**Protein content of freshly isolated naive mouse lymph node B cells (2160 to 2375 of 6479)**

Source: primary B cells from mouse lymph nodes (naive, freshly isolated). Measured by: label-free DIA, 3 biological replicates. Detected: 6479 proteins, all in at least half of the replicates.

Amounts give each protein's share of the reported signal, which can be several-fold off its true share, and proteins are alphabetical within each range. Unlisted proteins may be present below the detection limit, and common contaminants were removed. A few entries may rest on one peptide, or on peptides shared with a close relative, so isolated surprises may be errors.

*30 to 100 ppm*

| gene name | protein id | name |
| --- | --- | --- |
| Aak1 | Q3UHJ0 | AP2-associated protein kinase 1 |
| Abcf2 | Q99LE6 | ATP-binding cassette sub-family F member 2 |
| Abhd12 | Q99LR1 | Lysophosphatidylserine lipase ABHD12 |
| Abraxas2 | Q3TCJ1 | BRISC complex subunit Abraxas 2 |
| Acp1 | Q9D358 | Low molecular weight phosphotyrosine protein phosphatase |
| Acp6 | Q8BP40 | Lysophosphatidic acid phosphatase type 6 |
| Actr10 | Q9QZB7 | Actin-related protein 10 |
| Acy1 | Q99JW2 | Aminoacylase-1 |
| Adss1 | P28650 | Adenylosuccinate synthetase isozyme 1 |
| Agfg1 | Q8K2K6 | Arf-GAP domain and FG repeat-containing protein 1 |
| Agps | Q8C0I1 | Alkyldihydroxyacetonephosphate synthase, peroxisomal |
| Anxa2 | P07356 | Annexin A2 |
| Arf4 | P61750 | ADP-ribosylation factor 4 |
| Arfgap2 | Q99K28 | ADP-ribosylation factor GTPase-activating protein 2 |
| Arglu1 | Q3UL36 | Arginine and glutamate-rich protein 1 |
| Arl1 | P61211 | ADP-ribosylation factor-like protein 1 |
| Armc8 | Q9DBR3 | Armadillo repeat-containing protein 8 |
| Arrb1 | Q8BWG8 | Beta-arrestin-1 |
| As3mt | Q91WU5 | Arsenite methyltransferase |
| Asl | Q91YI0 | Argininosuccinate lyase |
| Aspscr1 | Q8VBT9 | Tether containing UBX domain for GLUT4 |
| Atp1b3 | P97370 | Sodium/potassium-transporting ATPase subunit beta-3 |
| Atp2a1 | Q8R429 | Sarcoplasmic/endoplasmic reticulum calcium ATPase 1 |
| Atp6v1c1 | Q9Z1G3 | V-type proton ATPase subunit C 1 |
| Bag1 | Q60739 | BAG family molecular chaperone regulator 1 |
| Bag5 | Q8CI32 | BAG family molecular chaperone regulator 5 |
| Bcl10 | Q9Z0H7 | B-cell lymphoma/leukemia 10 |
| Bcl11a | Q9QYE3 | BCL11 transcription factor A |
| Bcl7b | Q921K9 | B-cell CLL/lymphoma 7 protein family member B |
| Btaf1 | E9QAE3 | E9B-TFIID TATA-box binding protein associated factor 1 |
| Carmil2 | Q3V3V9 | Capping protein, Arp2/3 and myosin-I linker protein 2 |
| Casp6 | O08738 | Caspase-6 |
| Ccdc12 | Q8R344 | Coiled-coil domain-containing protein 12 |
| Ccdc93 | Q7TQK5 | Coiled-coil domain-containing protein 93 |
| Cd40 | P27512 | Tumor necrosis factor receptor superfamily member 5 |
| Cd72 | P21855 | B-cell differentiation antigen CD72 |
| Cdk2 | P97377 | Cyclin-dependent kinase 2 |
| Cdk5rap3 | Q99LM2 | CDK5 regulatory subunit-associated protein 3 |
| Cds2 | Q99L43 | Phosphatidate cytidylyltransferase 2 |
| Cep135 | Q6P5D4 | Centrosomal protein of 135 kDa |
| Cfdp1 | O88271 | Craniofacial development protein 1 |
| Chd8 | Q09XV5 | Chromodomain-helicase-DNA-binding protein 8 |
| Chuk | Q60680 | Inhibitor of nuclear factor kappa-B kinase subunit alpha |
| Cmah | Q61419 | Cytidine monophosphate-N-acetylneuraminic acid hydroxylase |
| Coq6 | Q8R1S0 | Ubiquinone biosynthesis monooxygenase COQ6, mitochondrial |
| Coro2a | Q8C0P5 | Coronin-2A |
| Cpox | P36552 | Oxygen-dependent coproporphyrinogen-III oxidase, mitochondrial |
| Creb1 | Q01147 | Cyclic AMP-responsive element-binding protein 1 |
| Csnk2a2 | O54833 | Casein kinase II subunit alpha' |
| Cul2 | Q9D4H8 | Cullin-2 |
| Cwc15 | Q9JHS9 | Spliceosome-associated protein CWC15 homolog |
| Cwc22 | Q8C5N3 | Pre-mRNA-splicing factor CWC22 homolog |
| D8Ertd738e | Q8R1F0 | Leydig cell tumor 10 kDa protein homolog |
| Dctn4 | Q8CBY8 | Dynactin subunit 4 |
| Dcun1d1 | Q9QZ73 | DCN1-like protein 1 |
| Ddx56 | Q9D0R4 | Probable ATP-dependent RNA helicase DDX56 |
| Dhx29 | Q6PGC1 | ATP-dependent RNA helicase DHX29 |
| Dmxl1 | Q6PNC0 | DmX-like protein 1 |
| Dnajc11 | Q5U458 | DnaJ homolog subfamily C member 11 |
| Drg2 | Q9QXB9 | Developmentally-regulated GTP-binding protein 2 |
| Edc3 | Q8K2D3 | Enhancer of mRNA-decapping protein 3 |
| Efl1 | Q8C0D5 | Elongation factor-like GTPase 1 |
| Eloc | P83940 | Elongin-C |
| Elovl1 | Q9JLJ5 | Very long chain fatty acid elongase 1 |
| Elp3 | Q9CZX0 | Elongator complex protein 3 |
| Emc1 | Q8C7X2 | ER membrane protein complex subunit 1 |
| Ets1 | P27577 | Protein C-ets-1 |
| Fam50a | Q9WV03 | Protein FAM50A |
| Foxk1 | P42128 | Forkhead box protein K1 |
| Fyn | P39688 | Tyrosine-protein kinase Fyn |
| G3bp2 | P97379 | Ras GTPase-activating protein-binding protein 2 |
| Gatd1 | Q8BFQ8 | Glutamine amidotransferase-like class 1 domain-containing protein 1 |
| Gga1 | Q8R0H9 | ADP-ribosylation factor-binding protein GGA1 |
| Gltp | Q9JL62 | Glycolipid transfer protein |
| Gmeb2 | P58929 | Glucocorticoid modulatory element-binding protein 2 |
| Gns | Q8BFR4 | N-acetylglucosamine-6-sulfatase |
| Golga3 | P55937 | Golgin subfamily A member 3 |
| Grap2 | O89100 | GRB2-related adaptor protein 2 |
| Gstt2 | Q61133 | Glutathione S-transferase theta-2 |
| Gtf2i | Q9ESZ8 | General transcription factor II-I |
| Hars2 | Q99KK9 | Histidine--tRNA ligase, mitochondrial |
| Hdac2 | P70288 | Histone deacetylase 2 |
| Hspbp1 | Q99P31 | Hsp70-binding protein 1 |
| Igbp1 | Q61249 | Immunoglobulin-binding protein 1 |
| Igtp | Q9DCE9 | Immunity-related GTPase family M protein 3 |
| Insrr | Q9WTL4 | Insulin receptor-related protein |
| Ints10 | Q8K2A7 | Integrator complex subunit 10 |
| Ints9 | Q8K114 | Integrator complex subunit 9 |
| Iqsec1 | Q8R0S2 | IQ motif and SEC7 domain-containing protein 1 |
| Isg20 | Q9JL16 | Interferon-stimulated gene 20 kDa protein |
| Itch | Q8C863 | E3 ubiquitin-protein ligase Itchy |
| Itprip | Q3TNL8 | Inositol 1,4,5-trisphosphate receptor-interacting protein |
| Kat6a | Q8BZ21 | Histone acetyltransferase KAT6A |
| Khnyn | Q80U38 | Protein KHNYN |
| Lamp2 | P17047 | Lysosome-associated membrane glycoprotein 2 |
| Lamtor1 | Q9CQ22 | Ragulator complex protein LAMTOR1 |
| Lemd3 | Q9WU40 | Inner nuclear membrane protein Man1 |
| Limd1 | Q9QXD8 | LIM domain-containing protein 1 |
| Lmna | P48678 | Prelamin-A/C |
| Lzic | Q8K3C3 | Protein LZIC |
| Man2c1 | Q91W89 | Alpha-mannosidase 2C1 |
| Marcksl1 | P28667 | MARCKS-related protein |
| Max | P28574 | Protein max |
| Mboat7 | Q8CHK3 | Membrane-bound acylglycerophosphatidylinositol O-acyltransferase MBOAT7 |
| Mettl26 | Q9DCS2 | Methyltransferase-like 26 |
| Mob3a | Q8BSU7 | MOB kinase activator 3A |
| Mob4 | Q6PEB6 | MOB-like protein phocein |
| Morf4l1 | P60762 | Mortality factor 4-like protein 1 |
| Mpst | Q99J99 | 3-mercaptopyruvate sulfurtransferase |
| Mthfs | Q9D110 | 5-formyltetrahydrofolate cyclo-ligase |
| Mtr | A6H5Y3 | Methionine synthase |
| Naa50 | Q6PGB6 | N-alpha-acetyltransferase 50 |
| Nat2 | P50295 | Arylamine N-acetyltransferase 2 |
| Ncbp2 | Q9CQ49 | Nuclear cap-binding protein subunit 2 |
| Ncbp3 | Q8BZR9 | Nuclear cap-binding protein subunit 3 |
| Ncoa3 | O09000 | Nuclear receptor coactivator 3 |
| Ndufa2 | Q9CQ75 | NADH dehydrogenase [ubiquinone] 1 alpha subcomplex subunit 2 |
| Ndufa6 | Q9CQZ5 | NADH dehydrogenase [ubiquinone] 1 alpha subcomplex subunit 6 |
| Ndufa7 | Q9Z1P6 | NADH dehydrogenase [ubiquinone] 1 alpha subcomplex subunit 7 |
| Ndufb9 | Q9CQJ8 | NADH dehydrogenase [ubiquinone] 1 beta subcomplex subunit 9 |
| Necap2 | Q9D1J1 | Adaptin ear-binding coat-associated protein 2 |
| Nedd9 | O35177 | Enhancer of filamentation 1 |
| Nfatc1 | O88942 | Nuclear factor of activated T-cells, cytoplasmic 1 |
| Nif3l1 | Q9EQ80 | NIF3-like protein 1 |
| Nipsnap2 | O55126 | Protein NipSnap homolog 2 |
| Nkap | Q9D0F4 | NF-kappa-B-activating protein |
| Nol6 | Q8R5K4 | Nucleolar protein 6 |
| Nras | P08556 | GTPase NRas |
| Nudt5 | Q9JKX6 | ADP-sugar pyrophosphatase |
| Ogg1 | O08760 | N-glycosylase/DNA lyase |
| Osbpl5 | Q9ER64 | Oxysterol-binding protein-related protein 5 |
| Otud4 | B2RRE7 | OTU domain-containing protein 4 |
| Otulin | Q3UCV8 | Ubiquitin thioesterase otulin |
| P01631 | P01631 | Ig kappa chain V-II region 26-10 |
| Parn | Q8VDG3 | Poly(A)-specific ribonuclease PARN |
| Parp9 | Q8CAS9 | Protein mono-ADP-ribosyltransferase PARP9 |
| Parvg | Q9ERD8 | Gamma-parvin |
| Pcf11 | G3X9Z4 | Pre-mRNA cleavage complex 2 protein Pcf11 |
| Pde2a | Q922S4 | cGMP-dependent 3',5'-cyclic phosphodiesterase |
| Pdk3 | Q922H2 | [Pyruvate dehydrogenase (acetyl-transferring)] kinase isozyme 3, mitochondrial |
| Pgrmc1 | O55022 | Membrane-associated progesterone receptor component 1 |
| Phf1 | Q9Z1B8 | PHD finger protein 1 |
| Phf6 | Q9D4J7 | PHD finger protein 6 |
| Phf8 | Q80TJ7 | Histone lysine demethylase PHF8 |
| Pogz | Q8BZH4 | Pogo transposable element with ZNF domain |
| Pop1 | Q8K205 | Q8Processing of 1, ribonuclease P/MRP family, (S. cerevisiae) |
| Ppme1 | Q8BVQ5 | Protein phosphatase methylesterase 1 |
| Ppp4c | P97470 | Serine/threonine-protein phosphatase 4 catalytic subunit |
| Preb | Q9WUQ2 | Guanine nucleotide-exchange factor SEC12 |
| Prr14 | Q7TPN9 | Proline-rich protein 14 |
| Prxl2a | Q9CYH2 | Peroxiredoxin-like 2A |
| Psap | Q61207 | Prosaposin |
| Ptgr2 | Q8VDQ1 | Prostaglandin reductase 2 |
| Ptpn2 | Q06180 | Tyrosine-protein phosphatase non-receptor type 2 |
| Pus1 | Q9WU56 | Pseudouridylate synthase 1 homolog |
| Pxn | Q8VI36 | Paxillin |
| Rbm42 | Q91V81 | RNA-binding protein 42 |
| Riox2 | Q8CD15 | Ribosomal oxygenase 2 |
| Rock2 | P70336 | Rho-associated protein kinase 2 |
| Rras | P10833 | Ras-related protein R-Ras |
| Rras2 | P62071 | Ras-related protein R-Ras2 |
| Rtn3 | Q9ES97 | Reticulon-3 |
| Satb1 | Q60611 | DNA-binding protein SATB1 |
| Scaf11 | E9PZM7 | E9SR-related CTD-associated factor 11 |
| Scpep1 | Q920A5 | Retinoid-inducible serine carboxypeptidase |
| Sgta | Q8BJU0 | Small glutamine-rich tetratricopeptide repeat-containing protein alpha |
| Sh3bp1 | P55194 | SH3 domain-binding protein 1 |
| Slc28a2 | O88627 | Sodium/nucleoside cotransporter 2 |
| Smap | Q9R0P4 | Small acidic protein |
| Snap23 | O09044 | Synaptosomal-associated protein 23 |
| Spcs1 | Q9D958 | Signal peptidase complex subunit 1 |
| Srp14 | P16254 | Signal recognition particle 14 kDa protein |
| Stk38 | Q91VJ4 | Serine/threonine-protein kinase 38 |
| Strip1 | Q8C079 | Striatin-interacting protein 1 |
| Stxbp3 | Q60770 | Syntaxin-binding protein 3 |
| Sumo2 | P61957 | Small ubiquitin-related modifier 2 |
| Supv3l1 | Q80YD1 | ATP-dependent RNA helicase SUPV3L1, mitochondrial |
| Taf4 | E9QAP7 | E9TATA-box binding protein associated factor 4 |
| Taok3 | Q8BYC6 | Serine/threonine-protein kinase TAO3 |
| Tcirg1 | Q91W06 | Q91V-type proton ATPase subunit a |
| Tcp11l2 | Q8K1H7 | T-complex protein 11-like protein 2 |
| Tf | Q921I1 | Serotransferrin |
| Tgtp2/Tgtp1 | Q3T9E4 | T-cell-specific guanine nucleotide triphosphate-binding protein 2 |
| Thoc1 | Q8R3N6 | THO complex subunit 1 |
| Thoc5 | Q8BKT7 | THO complex subunit 5 homolog |
| Tmed2 | Q9R0Q3 | Transmembrane emp24 domain-containing protein 2 |
| Tmed7 | D3YZZ5 | D3Transmembrane p24 trafficking protein 7 |
| Tmem109 | Q3UBX0 | Voltage-gated monoatomic cation channel TMEM109 |
| Tnfaip8 | Q921Z5 | Tumor necrosis factor alpha-induced protein 8 |
| Tpm1 | P58771 | Tropomyosin alpha-1 chain |
| Tprkb | Q8QZZ7 | EKC/KEOPS complex subunit Tprkb |
| Trim5 | E9PV98 | E9Tripartite motif-containing 5 |
| Trmt6 | Q8CE96 | tRNA (adenine(58)-N(1))-methyltransferase non-catalytic subunit TRM6 |
| Tsc22d4 | Q9EQN3 | TSC22 domain family protein 4 |
| Tsg101 | Q61187 | Tumor susceptibility gene 101 protein |
| Ttll12 | Q3UDE2 | Tubulin--tyrosine ligase-like protein 12 |
| Tuba3a | P05214 | Tubulin alpha-3 chain |
| Tubgcp2 | Q921G8 | Gamma-tubulin complex component 2 |
| Ube2v2 | Q9D2M8 | Ubiquitin-conjugating enzyme E2 variant 2 |
| Ubqln2 | Q9QZM0 | Ubiquilin-2 |
| Ubr1 | O70481 | E3 ubiquitin-protein ligase UBR1 |
| Ufd1 | P70362 | Ubiquitin recognition factor in ER-associated degradation protein 1 |
| Uhrf2 | Q7TMI3 | E3 ubiquitin-protein ligase UHRF2 |
| Urb1 | Q571H0 | Nucleolar pre-ribosomal-associated protein 1 |
| Usp47 | Q8BY87 | Ubiquitin carboxyl-terminal hydrolase 47 |
| Utp14a | Q640M1 | U3 small nucleolar RNA-associated protein 14 homolog A |
| Utp15 | Q8C7V3 | U3 small nucleolar RNA-associated protein 15 homolog |
| Utp6 | Q8VCY6 | U3 small nucleolar RNA-associated protein 6 homolog |
| Uvrag | Q8K245 | UV radiation resistance-associated protein |
| Wdr18 | Q4VBE8 | WD repeat-containing protein 18 |
| Wdr55 | Q9CX97 | WD repeat-containing protein 55 |
| Ykt6 | Q9CQW1 | Synaptobrevin homolog YKT6 |
| Zc3h15 | Q3TIV5 | Zinc finger CCCH domain-containing protein 15 |
| Zmpste24 | Q80W54 | CAAX prenyl protease 1 homolog |
| Znf592 | Q8BHZ4 | Zinc finger protein 592 |
| Zyx | Q62523 | Zyxin |